Cuticle protein LCP65Ad (Lcp65Ad), Drosophila melanogaster [P91939]

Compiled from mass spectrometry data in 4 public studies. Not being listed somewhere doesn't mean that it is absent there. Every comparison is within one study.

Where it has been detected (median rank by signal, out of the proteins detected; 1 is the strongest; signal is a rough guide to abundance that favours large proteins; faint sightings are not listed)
prepupa: no. 2500 of 6900 (1 study)
flight muscle: no. 1500 of 2200 (1 study)
larva: no. 2300 of 5100 (2 studies, 1600 to 3100)

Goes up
Lsp2 RNAi vs lacZ RNAi control [adult female Drosophila melanogaster at day 4]: 1.5-fold (n=6)

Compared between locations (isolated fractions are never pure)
jump muscle vs flight muscle [Drosophila melanogaster]: 1.8-fold lower (n=2)